ATP synthase subunit e, mitochondrial (XELAEV_18009743mg) in Xenopus laevis [A0A1L8HN68]

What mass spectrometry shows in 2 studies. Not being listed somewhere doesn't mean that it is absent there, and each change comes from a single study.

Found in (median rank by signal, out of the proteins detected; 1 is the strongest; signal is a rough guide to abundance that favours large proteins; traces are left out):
- D11 blastomere — #220 of 430 (1 study)
- oocytes — #2000 of 5100 (1 study)

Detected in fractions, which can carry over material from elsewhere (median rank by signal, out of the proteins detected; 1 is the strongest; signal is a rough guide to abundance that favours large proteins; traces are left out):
- D11 blastomere, aspirated subcellular portion — #170 of 1200 (1 study)